Title: Dennd6b, Protein DENND6B, Mus musculus

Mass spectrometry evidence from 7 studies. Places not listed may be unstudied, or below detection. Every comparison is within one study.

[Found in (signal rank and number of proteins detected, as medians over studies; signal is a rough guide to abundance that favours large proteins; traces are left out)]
- hippocampus; rank 4400 of 8400 (1 study)
- nucleus accumbens; rank 3600 of 5400 (1 study)
- brain; rank 5800 of 9700 (2 studies, 5200 to 6400)
- cerebral cortex; rank 5200 of 7800 (2 studies, 4700 to 5800)
- thalamus; rank 6000 of 8800 (1 study)